Akkermansia muciniphila Amuc_0730 ATP-grasp domain-containing protein [B2UQ32]

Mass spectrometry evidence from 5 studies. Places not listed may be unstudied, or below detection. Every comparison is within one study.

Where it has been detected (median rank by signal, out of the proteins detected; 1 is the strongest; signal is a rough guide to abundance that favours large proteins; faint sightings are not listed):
• cultured cells	#250 of 710 (3 studies, 210 to 330)
• feces (Mus musculus with Bacteroides caecimuris with Akkermansia muciniphila)	#1700 of 3900 (1 study)

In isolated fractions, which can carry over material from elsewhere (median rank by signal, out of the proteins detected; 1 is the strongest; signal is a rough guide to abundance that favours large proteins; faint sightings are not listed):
• cultured cells, EV-free supernatant	#120 of 1000 (1 study)

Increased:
• feces of gnotobiotic mice colonized with Bacteroides caecimuris | added Akkermansia muciniphila vs Bacteroides caecimuris alone, in control mice | quantified only in wild type, +Akkermansia (n=6)
• feces of gnotobiotic mice colonized with Bacteroides caecimuris | added Akkermansia muciniphila vs Bacteroides caecimuris alone, in Hsp60-deleted mice | quantified only in Hsp60 deletion, +Akkermansia (n=6)

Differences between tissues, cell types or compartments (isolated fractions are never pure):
• secreted fractions of Akkermansia muciniphila culture medium | extracellular vesicles vs EV-free supernatant | 7.9-fold lower (n=3)